Title: Mitochondrial import inner membrane translocase subunit TIM16 (PAM16), Homo sapiens (entries 1 to 177 of 354)

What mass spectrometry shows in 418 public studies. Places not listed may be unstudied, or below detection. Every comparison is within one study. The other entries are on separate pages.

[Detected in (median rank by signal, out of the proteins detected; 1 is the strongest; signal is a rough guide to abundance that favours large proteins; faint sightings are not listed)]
  pelvis bone marrow	rank 620 of 5500 (1 study)
  teratoma	rank 600 of 3400 (1 study)
  SEM cells	rank 1000 of 8100 (1 study)
  CD4+ CAR-T cells	rank 910 of 5100 (1 study)
  blastocyst	rank 1000 of 5800 (1 study)
  neurons	rank 1000 of 5800 (1 study)
  BE(2)-C cells	rank 1200 of 7400 (1 study)
  SK-N-BE(2)-C cells	rank 970 of 4700 (1 study)
  Huh7 cells (Homo sapiens with Severe acute respiratory syndrome coronavirus 2)	rank 1300 of 7600 (1 study)
  double-positive cells	rank 1100 of 5800 (1 study)
  germinal vesicle oocytes	rank 1200 of 6000 (1 study)
  2-cell embryo	rank 1200 of 6100 (1 study)
  KM12C cells	rank 1200 of 6800 (1 study)
  LGG275 astrocytoma cells	rank 1200 of 5300 (1 study)
  AMO-1 cells	rank 1200 of 5300 (1 study)
  293T cells (Homo sapiens with Severe acute respiratory syndrome coronavirus 2)	rank 1500 of 7600 (1 study)
  293T cells	rank 1500 of 7600 (1 study)
  TT cells	rank 1600 of 8100 (1 study)
  KM12SM cells	rank 1500 of 6700 (1 study)
  pancreatic cancer cells	rank 1400 of 5900 (2 studies, 1300 to 1500)
  SW480 cells	rank 1600 of 7400 (4 studies, 890 to 2800)
  Calu-3 cells	rank 1600 of 7400 (1 study)
  SK-MEL-2 cells	rank 1500 of 6600 (1 study)
  SU.86.86 cells	rank 1700 of 7900 (1 study)
  pericytes (Homo sapiens with Severe acute respiratory syndrome coronavirus 2)	rank 1600 of 6500 (1 study)
  bile duct	rank 1300 of 4600 (1 study)
  LNCaP cells	rank 1500 of 6300 (3 studies, 1000 to 2600)
  MCF10A cells	rank 1700 of 7800 (2 studies, 890 to 2600)
  heart	rank 1100 of 3000 (2 studies, 860 to 1300)
  colorectal tumor	rank 1800 of 8000 (2 studies, 740 to 2800)
  pheochromocytoma cells	rank 1200 of 3600 (1 study)
  T-REx-293 cells	rank 1900 of 8900 (1 study)
  vertebra bone marrow	rank 1500 of 5400 (1 study)
  MCF7 cells	rank 1600 of 5500 (12 studies, middle half 1300 to 2600)
  gastric cancer cell lines	rank 1800 of 7500 (1 study)
  Huh-7 Lunet cells	rank 1100 of 2700 (1 study)
  A431 cells	rank 1700 of 6200 (2 studies, 1000 to 2300)
  K562 cells	rank 1800 of 6900 (13 studies, middle half 1500 to 2800)
  pericytes (Homo sapiens with Human immunodeficiency virus 1 with Severe acute respiratory syndrome coronavirus 2)	rank 1700 of 6500 (1 study)
  KYSE-270 cells	rank 2000 of 8300 (1 study)
  Huh7 cells (Homo sapiens with MERS coronavirus)	rank 1800 of 6900 (1 study)
  OV231 cells	rank 1900 of 7200 (1 study)
  bone marrow plasma cells	rank 1400 of 3900 (1 study)
  diffuse intrinsic pontine glioma cells	rank 1300 of 3300 (1 study)
  MFM223 and MDA-MB-231 cells	rank 1900 of 6900 (1 study)
  Calu-3 cells (Homo sapiens with Severe acute respiratory syndrome coronavirus 2)	rank 2000 of 7400 (3 studies, 1700 to 2300)
  BeWo b30 cells	rank 1500 of 4000 (1 study)
  HSC-6 cells	rank 1300 of 3200 (1 study)
  luminal progenitor cells	rank 1800 of 5800 (1 study)
  interventricular septum	rank 1800 of 5400 (1 study)
  prostate cancer organoids	rank 2000 of 7100 (1 study)
  astrocytes (Homo sapiens with Human immunodeficiency virus 1 with Severe acute respiratory syndrome coronavirus 2)	rank 1800 of 5600 (1 study)
  N/TERT-1 keratinocytes	rank 2000 of 6900 (1 study)
  telencephalic organoids	rank 1800 of 5900 (1 study)
  PEO1 cells	rank 1900 of 6300 (1 study)
  osteosarcoma cells	rank 2000 of 7100 (1 study)
  DAOY cells	rank 2000 of 7000 (1 study)
  LPS141 cells	rank 2000 of 6600 (1 study)
  HEK293 Flp-In cells	rank 2300 of 8400 (1 study)
  prostate cancer cells	rank 1700 of 4500 (4 studies, 820 to 2300)
  HEK293 cells	rank 2100 of 6800 (21 studies, middle half 1600 to 2900)
  neural progenitor cells	rank 2000 of 6500 (2 studies, 1500 to 2600)
  RPMI-8226 cells	rank 2000 of 6200 (2 studies, 1800 to 2200)
  astrocytes (Homo sapiens with Severe acute respiratory syndrome coronavirus 2)	rank 1900 of 5600 (1 study)
  HLE-B3 cells	rank 1700 of 4600 (1 study)
  SCC-25 cells	rank 1500 of 3300 (1 study)
  KM12 cells	rank 1700 of 4300 (1 study)
  H1299 cells	rank 2200 of 7300 (3 studies, 1800 to 3400)
  PC-3 cells	rank 2100 of 6600 (4 studies, 1400 to 2800)
  SH-SY5Y cells	rank 2400 of 8600 (6 studies, 1500 to 3600)
  143B cells	rank 1800 of 4500 (1 study)
  granulosa cells	rank 1800 of 4600 (2 studies, 1200 to 2400)
  Huh7 cells (Homo sapiens with SARS coronavirus)	rank 2100 of 6500 (1 study)
  IMR-90 cells	rank 2500 of 8800 (1 study)
  H1975 cells	rank 1500 of 3000 (1 study)
  H460 cells	rank 1800 of 4800 (2 studies, 1100 to 2600)
  trophectoderm-like cells	rank 2500 of 8600 (1 study)
  ovarian tumor	rank 2500 of 8900 (1 study)
  JHOC-5 cells	rank 2200 of 6900 (2 studies, 1800 to 2600)
  COR-L24 cells	rank 2500 of 8500 (1 study)
  THP-1 cells	rank 2100 of 6000 (5 studies, 1200 to 2600)
  KMS-34 cells	rank 1900 of 4700 (1 study)
  myocardium	rank 2100 of 6000 (1 study)
  MM.1S cells	rank 2000 of 5400 (4 studies, 1200 to 4000)
  giant cell tumor of bone cells	rank 2300 of 7000 (1 study)
  skeletal muscle	rank 1500 of 3100 (2 studies, 740 to 2300)
  low-grade serous ovarian carcinoma cell lines	rank 2000 of 5500 (1 study)
  induced neurons	rank 2600 of 8700 (2 studies, 2100 to 3000)
  Jurkat cells	rank 2100 of 5900 (6 studies, 1000 to 3100)
  jejunal enteroids	rank 2300 of 6700 (1 study)
  H441 cells	rank 2100 of 5500 (2 studies, 1500 to 2700)
  H1944 cells	rank 1400 of 2700 (1 study)
  AsPC-1 cells	rank 2300 of 6700 (1 study)
  A2780 cells	rank 2400 of 7300 (3 studies, 1100 to 3100)
  MOLT-4 cells	rank 2000 of 5000 (1 study)
  pericytes	rank 2300 of 6500 (1 study)
  DLD-1 cells	rank 2700 of 9300 (2 studies, 2700 to 2800)
  451Lu cells	rank 1800 of 4000 (1 study)
  oocytes	rank 1300 of 1900 (1 study)
  pancreatic islets	rank 2400 of 6900 (1 study)
  OVCAR-3 cells	rank 2500 of 7300 (3 studies, 1100 to 2500)
  SNU-387 cells	rank 2300 of 6300 (2 studies, 1700 to 2900)
  HepG2 cells	rank 2500 of 7400 (12 studies, middle half 2300 to 3200)
  iPS cells	rank 1900 of 4300 (3 studies, 1300 to 2700)
  astrocytes	rank 2200 of 5600 (1 study)
  bone marrow mesenchymal stem cells	rank 2500 of 7100 (1 study)
  SK-BR-3 cells	rank 2000 of 4500 (2 studies, 1900 to 2000)
  T cells	rank 1800 of 3900 (2 studies, 1100 to 2600)
  Huh7 cells	rank 2500 of 7200 (11 studies, middle half 1600 to 2900)
  SK-OV-3 cells	rank 2100 of 4800 (3 studies, 440 to 2800)
  valve interstitial cells	rank 2600 of 7600 (1 study)
  CaOV3 cells	rank 2100 of 5000 (1 study)
  SF188 cells	rank 1600 of 2800 (1 study)
  1411H cells	rank 1400 of 2100 (1 study)
  HMy2.C1R cells	rank 2600 of 7700 (1 study)
  U1 cells (Homo sapiens with Human immunodeficiency virus 1)	rank 2400 of 6400 (1 study)
  pancreas	rank 2400 of 6200 (1 study)
  RKO cells	rank 2500 of 6600 (2 studies, 1800 to 3100)
  embryoid bodies	rank 2100 of 4700 (1 study)
  MV4-11 cells	rank 2700 of 8100 (2 studies, 2500 to 3000)
  AML cells	rank 2300 of 5700 (2 studies, 1400 to 3200)
  jejunal enterocytes	rank 2400 of 6200 (1 study)
  SK-MEL-28 cells	rank 2600 of 7000 (2 studies, 1700 to 3500)
  osteoblasts	rank 2600 of 7100 (1 study)
  low-grade serous ovarian cancer cells	rank 1800 of 3400 (1 study)
  Panc 10.05 cells	rank 2300 of 5500 (1 study)
  colorectal cancer organoids	rank 2500 of 6200 (1 study)
  skin tumor	rank 2500 of 6500 (1 study)
  iPSC-derived neurons	rank 2800 of 8200 (2 studies, 1300 to 4400)
  SW620 cells	rank 2600 of 6800 (3 studies, 960 to 2700)
  sperm	rank 2300 of 5400 (2 studies, 1500 to 3100)
  induced pluripotent stem cells	rank 2700 of 7700 (9 studies, middle half 2400 to 3000)
  Panc-1 cells	rank 2500 of 6600 (5 studies, 1900 to 3000)
  HT-29 cells	rank 3000 of 9100 (3 studies, 2200 to 3300)
  T47D cells	rank 2200 of 4700 (4 studies, 1200 to 3400)
  exocrine pancreas	rank 2600 of 6700 (1 study)
  Ishikawa cells	rank 2600 of 6800 (1 study)
  synovial fibroblasts	rank 1500 of 2200 (1 study)
  U2OS cells	rank 2600 of 6700 (8 studies, middle half 2300 to 3000)
  anterior lens capsule	rank 2300 of 5500 (1 study)
  MEG-01 cells	rank 2700 of 7300 (2 studies, 2600 to 2800)
  sensorimotor cortex	rank 1800 of 3200 (1 study)
  middle temporal gyrus	rank 1800 of 3200 (1 study)
  WaGa cells (Homo sapiens with Merkel cell polyomavirus)	rank 2000 of 4000 (1 study)
  OCI-AML3 cells	rank 2100 of 4100 (1 study)
  cerebral cortex	rank 2400 of 5500 (2 studies)
  OVSAHO cells	rank 2300 of 5000 (1 study)
  Caco-2 cells	rank 2700 of 6800 (3 studies, 2400 to 4500)
  MCF7 and T47D cells	rank 2800 of 7400 (1 study)
  C3A cells	rank 1900 of 3400 (1 study)
  HEK293T cells	rank 2600 of 6400 (19 studies, middle half 2200 to 3300)
  Caco-2 cells (Homo sapiens with Severe acute respiratory syndrome coronavirus 2)	rank 2400 of 5200 (3 studies, 2300 to 2900)
  HAP1 cells	rank 2700 of 7000 (9 studies, middle half 2400 to 3000)
  HUVEC	rank 3000 of 8500 (3 studies, 2800 to 3700)
  MEL202 R625G-DEG cells	rank 2900 of 7900 (1 study)
  adrenal gland	rank 2600 of 6300 (1 study)
  head and neck squamous cell carcinoma tumor	rank 3200 of 9200 (1 study)
  NCI-H2030 cells	rank 2500 of 5600 (2 studies, 1900 to 3100)
  1321N1 cells	rank 3400 of 11000 (1 study)
  NIH:OVCAR-3 cells	rank 2300 of 4900 (1 study)
  U937 cells	rank 2700 of 6400 (3 studies, 2300 to 4100)
  liver metastasis	rank 2800 of 7000 (1 study)
  testis	rank 2500 of 5700 (1 study)
  endothelial colony forming cells	rank 3000 of 8300 (1 study)
  Flp-In 293 cells	rank 2900 of 7700 (1 study)
  ES-2 cells	rank 2300 of 4800 (1 study)
  myospheres	rank 1700 of 2500 (1 study)
  temporal cortex	rank 2200 of 4300 (1 study)
  differentiated neural progenitor cells	rank 2600 of 5900 (1 study)
  DKFZ-BT40 cells	rank 2600 of 5600 (1 study)
  myotubes	rank 2400 of 4800 (1 study)
  cardiac organoids	rank 2100 of 3700 (1 study)
  HT-1080 cells	rank 3200 of 8500 (2 studies, 1800 to 4600)
  hippocampus	rank 2200 of 4100 (1 study)
  dermal fibroblasts	rank 2700 of 6100 (2 studies, 1600 to 3800)
  foreskin fibroblasts	rank 2400 of 4800 (1 study)
  iPSC-derived neuronal cells	rank 3100 of 7600 (1 study)